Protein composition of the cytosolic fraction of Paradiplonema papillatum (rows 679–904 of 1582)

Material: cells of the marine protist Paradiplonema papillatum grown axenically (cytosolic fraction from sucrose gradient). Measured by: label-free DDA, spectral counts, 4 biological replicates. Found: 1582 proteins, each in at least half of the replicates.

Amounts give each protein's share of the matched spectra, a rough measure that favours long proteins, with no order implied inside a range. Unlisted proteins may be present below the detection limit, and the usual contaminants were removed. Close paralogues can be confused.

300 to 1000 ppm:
gene_or_accession	protein
DIPPA_00096.mRNA.1	Ubiquitin carboxyl-terminal hydrolase 13
DIPPA_00335.mRNA.1	Cycloartenol-C-24-methyltransferase 1
DIPPA_00832.mRNA.1	cAMP-dependent protein kinase regulatory subunit
DIPPA_00911.mRNA.1	
DIPPA_01128.mRNA.1	hypothetical protein
DIPPA_01401.mRNA.1	2-aminomuconic 6-semialdehyde dehydrogenase
DIPPA_01767.mRNA.1	eIF-2-alpha kinase activator GCN1
DIPPA_02074.mRNA.1	Cyclase-associated protein 1
DIPPA_02535.mRNA.1	
DIPPA_03131.mRNA.1	hypothetical protein DQ04_05091010 partial
DIPPA_03340.mRNA.1	NADH-cytochrome b5 reductase 2
DIPPA_03410.mRNA.1	hypothetical protein
DIPPA_04117.mRNA.1	
DIPPA_04312.mRNA.1	Protein phosphatase 1 regulatory subunit SDS22
DIPPA_04410.mRNA.1	Isocitrate dehydrogenase
DIPPA_05103.mRNA.1	
DIPPA_05461.mRNA.1	
DIPPA_05607.mRNA.1	V-type proton ATPase subunit H
DIPPA_05919.mRNA.1	Phenylalanine--tRNA ligase beta subunit
DIPPA_07078.mRNA.1	Probable 26S proteasome non-ATPase regulatory subunit 8
DIPPA_07085.mRNA.1	hypothetical protein
DIPPA_07311.mRNA.1	hypothetical protein
DIPPA_07484.mRNA.1	26S protease regulatory subunit 8 homolog B
DIPPA_07861.mRNA.1	Serine/threonine-protein phosphatase 2B catalytic subunit
DIPPA_08795.mRNA.1	RuvB-like helicase 2
DIPPA_08808.mRNA.1	hypothetical protein
DIPPA_08877.mRNA.1	hypothetical protein
DIPPA_08987.mRNA.1	hypothetical protein
DIPPA_09479.mRNA.1	3-ketoacyl-CoA thiolase 1 peroxisomal
DIPPA_10736.mRNA.1	
DIPPA_10758.mRNA.1	3-oxoacyl-[acyl-carrier protein] reductase reductase (fabG, OAR1) short chain dehydrogenase
DIPPA_11076.mRNA.1	Peptidyl-prolyl cis-trans isomerase B1
DIPPA_11377.mRNA.1	Gamma-glutamyl phosphate reductase
DIPPA_11702.mRNA.1	
DIPPA_12074.mRNA.1	C-Myc-binding protein homolog
DIPPA_12544.mRNA.1	Putative NADP-dependent oxidoreductase YfmJ
DIPPA_12732.mRNA.1	
DIPPA_12740.mRNA.1	DEAD-box ATP-dependent RNA helicase 53
DIPPA_12822.mRNA.1	Histidine ammonia-lyase
DIPPA_12962.mRNA.1	Adenylosuccinate lyase
DIPPA_13368.mRNA.1	Cystatin-A2
DIPPA_13397.mRNA.1	Gut-specific cysteine proteinase
DIPPA_13815.mRNA.1	26S proteasome non-ATPase regulatory subunit 11
DIPPA_13995.mRNA.1	argonaute-like protein 1
DIPPA_14459.mRNA.1	
DIPPA_14626.mRNA.1	Cyclohexane-1-carbonyl-CoA dehydrogenase
DIPPA_14838.mRNA.1	hypothetical protein
DIPPA_15806.mRNA.1	Heparanase-like protein 1
DIPPA_15988.mRNA.1	La-related protein CG11505
DIPPA_16046.mRNA.1	Proteasome subunit beta type-4
DIPPA_16150.mRNA.1	hypothetical protein
DIPPA_16649.mRNA.1	scyllo-inositol 2-dehydrogenase (NAD(+))
DIPPA_16888.mRNA.1	
DIPPA_16944.mRNA.1	
DIPPA_17096.mRNA.1	hypothetical protein
DIPPA_17318.mRNA.1	187-kDa microtubule-associated protein AIR9
DIPPA_17700.mRNA.1	Cystathionine beta-lyase chloroplastic
DIPPA_17749.mRNA.1	Coenzyme A disulfide reductase
DIPPA_17995.mRNA.1	Pectate trisaccharide-lyase
DIPPA_18049.mRNA.1	Alanine aminotransferase 2
DIPPA_18518.mRNA.1	Leucine aminopeptidase 1
DIPPA_19245.mRNA.1	ADP-ribosylation factor
DIPPA_19927.mRNA.1	Isovaleryl-CoA dehydrogenase mitochondrial
DIPPA_19982.mRNA.1	ATP synthase gamma chain
DIPPA_20599.mRNA.1	Glutathione synthetase
DIPPA_20940.mRNA.1	26S proteasome non-ATPase regulatory subunit 6 homolog
DIPPA_21117.mRNA.1	Ubiquitin-conjugating enzyme E2 36
DIPPA_21213.mRNA.1	RNA-binding protein putative
DIPPA_21385.mRNA.1	26S proteasome non-ATPase regulatory subunit 3
DIPPA_22291.mRNA.1	
DIPPA_22432.mRNA.1	3-oxoacyl-[acyl-carrier-protein] reductase FabG
DIPPA_22507.mRNA.1	Phosphoribosylaminoimidazole-succinocarboxamide synthase
DIPPA_23054.mRNA.1	Peptidyl-prolyl cis-trans isomerase ESS1
DIPPA_23095.mRNA.1	RNA-binding protein fusilli
DIPPA_23265.mRNA.1	Cold shock domain-containing protein 4
DIPPA_23469.mRNA.1	hypothetical protein
DIPPA_23755.mRNA.1	Putative nucleosome assembly protein C364.06
DIPPA_24062.mRNA.1	hypothetical protein
DIPPA_24472.mRNA.1	60S ribosomal protein L32-A
DIPPA_25421.mRNA.1	
DIPPA_25713.mRNA.1	Methylthioribose-1-phosphate isomerase
DIPPA_25976.mRNA.1	hypothetical protein
DIPPA_26148.mRNA.1	L-galactose dehydrogenase
DIPPA_26183.mRNA.1	
DIPPA_26227.mRNA.1	Ubiquitin-conjugating enzyme E2 10
DIPPA_26538.mRNA.1	hypothetical protein
DIPPA_27067.mRNA.1	hypothetical protein unknown function
DIPPA_27181.mRNA.1	60S ribosomal protein L34
DIPPA_27190.mRNA.1	26S protease regulatory subunit 6B homolog
DIPPA_28325.mRNA.1	RuvB-like helicase 1
DIPPA_28404.mRNA.1	GDP-mannose 4 6 dehydratase 2
DIPPA_28518.mRNA.1	
DIPPA_28810.mRNA.1	Actin-interacting protein 1
DIPPA_29168.mRNA.1	Polyadenylate-binding protein 2
DIPPA_29442.mRNA.1	Adenine phosphoribosyltransferase
DIPPA_29508.mRNA.1	Glutamate decarboxylase
DIPPA_29837.mRNA.1	Glutaredoxin-C3
DIPPA_29840.mRNA.1	26S proteasome regulatory subunit RPN13
DIPPA_29954.mRNA.1	hypothetical protein
DIPPA_29986.mRNA.1	Kynureninase
DIPPA_30127.mRNA.1	Protein costars
DIPPA_30431.mRNA.1	Protein BOBBER 1
DIPPA_30843.mRNA.1	hypothetical protein TM35_000481390
DIPPA_31248.mRNA.1	5-methyltetrahydropteroyltriglutamate--homocysteine methyltransferase
DIPPA_31915.mRNA.1	
DIPPA_32377.mRNA.1	GTP-binding protein 128up
DIPPA_32809.mRNA.1	Phosphoglycerate kinase glycosomal
DIPPA_33209.mRNA.1	Cold shock domain-containing protein 4
DIPPA_33307.mRNA.1	hypothetical protein
DIPPA_33311.mRNA.1	Replication protein A 70 kDa DNA-binding subunit C
DIPPA_33543.mRNA.1	hypothetical protein
DIPPA_33558.mRNA.1	Signal recognition particle subunit SRP68
DIPPA_34920.mRNA.1	hypothetical protein
DIPPA_35141.mRNA.1	26S protease regulatory subunit 6A homolog
DIPPA_35637.mRNA.1	Heat shock protein 70 2
DIPPA_55672.mRNA.1	Putative uncharacterized protein
DIPPA_65507.mRNA.1	10 kDa heat shock protein
DIPPA_70092.mRNA.1	Uncharacterized protein
TR108626__c4_g1_i1__m.24593	#MITO 1 Predotar #PFAM PF00933.16 Glyco_hydro_3 Glycosyl hydrolase family 3 N terminal domain
TR15680__c1_g1_i1__m.1542	#MITO 1 Predotar #PFAM PF03747.9 ADP_ribosyl_GH ADP-ribosylglycohydrolase #BLASTP_UNIREF90 2e-32 Putative uncharacterized protein
TR45234__c0_g1_i1__m.5618	#MITO 4 Cello,Predotar,TargetP,Mitoprot #PFAM - #BLASTP_UNIREF90 -

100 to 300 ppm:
gene_or_accession	protein
DIPPA_00069.mRNA.3	
DIPPA_00410.mRNA.1	Deoxyribose-phosphate aldolase 1
DIPPA_01216.mRNA.1	
DIPPA_01434.mRNA.1	Uroporphyrinogen decarboxylase
DIPPA_01577.mRNA.1	Putative inositol monophosphatase 3
DIPPA_01872.mRNA.1	Macrophage infectivity potentiator
DIPPA_02289.mRNA.1	
DIPPA_02379.mRNA.1	
DIPPA_02548.mRNA.1	Probable short/branched chain specific acyl-CoA dehydrogenase
DIPPA_02798.mRNA.1	hypothetical protein
DIPPA_03000.mRNA.1	hypothetical protein
DIPPA_03090.mRNA.1	Peroxiredoxin-2E-2 chloroplastic
DIPPA_03221.mRNA.1	Phosphoserine aminotransferase
DIPPA_03224.mRNA.1	
DIPPA_03805.mRNA.1	
DIPPA_04068.mRNA.1	hypothetical protein
DIPPA_04109.mRNA.1	
DIPPA_04528.mRNA.1	Probable proteasome subunit beta type-2
DIPPA_04539.mRNA.1	L-2-aminoadipate reductase large subunit
DIPPA_05202.mRNA.1	Probable 3-hydroxyacyl-CoA dehydrogenase B0272.3
DIPPA_05219.mRNA.1	
DIPPA_05264.mRNA.1	Importin subunit beta-1
DIPPA_05483.mRNA.1	Imidazolonepropionase
DIPPA_05496.mRNA.1	
DIPPA_06098.mRNA.1	Probable maleylacetoacetate isomerase 2
DIPPA_06629.mRNA.1	Peptidyl-prolyl cis-trans isomerase CYP19-1
DIPPA_06884.mRNA.1	Ubiquitin carboxyl-terminal hydrolase 2
DIPPA_07071.mRNA.1	
DIPPA_07114.mRNA.1	Vacuolar protein sorting-associated protein 35B
DIPPA_08028.mRNA.1	Extracellular signal-regulated kinase 1
DIPPA_08451.mRNA.1	Calcineurin subunit B
DIPPA_09774.mRNA.1	hypothetical protein
DIPPA_10725.mRNA.1	hypothetical protein
DIPPA_10818.mRNA.1	hypothetical protein
DIPPA_10948.mRNA.1	hypothetical protein
DIPPA_11095.mRNA.1	
DIPPA_11159.mRNA.1	
DIPPA_11366.mRNA.1	Dihydropteridine reductase
DIPPA_11387.mRNA.1	hypothetical protein DQ04_10551020
DIPPA_11651.mRNA.1	hypothetical protein
DIPPA_11662.mRNA.1	Coatomer subunit gamma-2
DIPPA_12309.mRNA.1	Carbonic anhydrase
DIPPA_12456.mRNA.1	hypothetical protein
DIPPA_12607.mRNA.1	
DIPPA_13683.mRNA.1	Serine/threonine-protein phosphatase BSL3
DIPPA_13986.mRNA.1	26S proteasome non-ATPase regulatory subunit 7 homolog B
DIPPA_14521.mRNA.1	viral life cyclerelated protein
DIPPA_14989.mRNA.1	hypothetical protein
DIPPA_14995.mRNA.1	
DIPPA_15019.mRNA.1	hypothetical protein
DIPPA_15207.mRNA.1	Shaggy-related protein kinase epsilon
DIPPA_15216.mRNA.1	26S proteasome non-ATPase regulatory subunit 12
DIPPA_15741.mRNA.1	UPF0613 protein PB24D3.06c
DIPPA_15906.mRNA.1	Protein disulfide-isomerase
DIPPA_16119.mRNA.1	hypothetical protein
DIPPA_16301.mRNA.1	V-type proton ATPase subunit F
DIPPA_16464.mRNA.1	Fatty acid synthase subunit beta (FAS I)
DIPPA_16593.mRNA.1	Macrophage infectivity potentiator
DIPPA_16978.mRNA.1	hypothetical protein DQ04_01741090
DIPPA_17086.mRNA.1	Probable medium-chain specific acyl-CoA dehydrogenase mitochondrial
DIPPA_17651.mRNA.1	Cystathionine beta-synthase
DIPPA_18776.mRNA.1	Methionine--tRNA ligase
DIPPA_20032.mRNA.1	Proteasome subunit beta type-2
DIPPA_20183.mRNA.1	Probable catechol O-methyltransferase 1
DIPPA_20300.mRNA.1	Phosphomannomutase
DIPPA_21064.mRNA.1	V-type proton ATPase subunit D
DIPPA_22217.mRNA.1	Probable polygalacturonase
DIPPA_22371.mRNA.1	Adenylosuccinate synthetase
DIPPA_22523.mRNA.1	Protein P18 mitochondrial
DIPPA_22586.mRNA.1	Probable RNA-binding protein sce3
DIPPA_23529.mRNA.1	hypothetical protein TraAM80_02996
DIPPA_23956.mRNA.1	Putative tyrosine phosphatase 067L
DIPPA_24015.mRNA.1	hypothetical protein
DIPPA_24661.mRNA.1	putative translation elongation factor 1-beta
DIPPA_24970.mRNA.1	Eukaryotic translation initiation factor 5B
DIPPA_25202.mRNA.1	Calcineurin subunit B
DIPPA_25519.mRNA.1	hypothetical protein
DIPPA_25625.mRNA.1	
DIPPA_26236.mRNA.1	Threonine synthase
DIPPA_26592.mRNA.1	hypothetical protein
DIPPA_26895.mRNA.1	Probable protein disulfide-isomerase A6
DIPPA_26950.mRNA.1	
DIPPA_27502.mRNA.1	Thioredoxin
DIPPA_27624.mRNA.1	
DIPPA_28092.mRNA.1	hypothetical protein
DIPPA_28113.mRNA.1	Flagellar calcium-binding protein
DIPPA_28135.mRNA.1	
DIPPA_28298.mRNA.1	Kinesin-3
DIPPA_28526.mRNA.1	Probable coatomer subunit zeta
DIPPA_29380.mRNA.1	Flagellar Member 1
DIPPA_30380.mRNA.1	Bifunctional protein FolD
DIPPA_30605.mRNA.1	Alpha-xylosidase
DIPPA_30806.mRNA.1	60S ribosomal protein L44
DIPPA_31780.mRNA.1	
DIPPA_32030.mRNA.1	60S acidic ribosomal protein P1
DIPPA_32792.mRNA.1	hypothetical protein
DIPPA_33550.mRNA.1	Protein LSM12
DIPPA_34567.mRNA.1	hypothetical protein
DIPPA_34828.mRNA.1	
DIPPA_35362.mRNA.1	Uncharacterized RNA-binding protein C328.05
DIPPA_35493.mRNA.1	60S ribosomal protein L28
DIPPA_35865.mRNA.1	
DIPPA_62031.mRNA.1	Alcohol dehydrogenase (NADP+)-like protein
DIPPA_63029.mRNA.1	
DIPPA_70188.mRNA.1	hypothetical protein